## ACOT4 (Uncharacterized protein), Sus scrofa [A0A286ZVQ0]

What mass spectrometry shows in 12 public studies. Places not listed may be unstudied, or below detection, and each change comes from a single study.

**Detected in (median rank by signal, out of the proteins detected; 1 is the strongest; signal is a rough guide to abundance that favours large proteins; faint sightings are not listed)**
* kidney	no. 170 of 3300 (1 study)
* liver	no. 340 of 5600 (1 study)
* glomerulus	no. 280 of 1400 (1 study)
* IPEC-J2 cells (Sus scrofa with Salmonella enterica)	no. 360 of 2100 (1 study)
* IPEC-J2 cells	no. 380 of 2000 (1 study)
* breast	no. 430 of 2200 (1 study)
* sperm	no. 580 of 1700 (1 study)
* lung	no. 1000 of 4600 (1 study)
* sperm	no. 630 of 1800 (1 study)
* stomach pylorus	no. 920 of 3000 (1 study)
* artery	no. 790 of 2100 (1 study)
* endometrium	no. 1300 of 5100 (1 study)
* duodenum	no. 1000 of 3500 (1 study)
* distal colon	no. 1100 of 3200 (1 study)
* cecum	no. 1200 of 3500 (1 study)
* stomach fundus	no. 1100 of 2400 (1 study)
* proximal colon	no. 1500 of 3500 (1 study)
* left atrium	no. 1800 of 5200 (1 study)
* left ventricle	no. 1900 of 5000 (1 study)
* ileum	no. 1600 of 3300 (1 study)
* right atrium	no. 2100 of 5200 (1 study)
* right ventricle	no. 2400 of 5000 (1 study)
* jejunum	no. 2400 of 3500 (1 study)
* granulosa cells	no. 2700 of 4300 (1 study)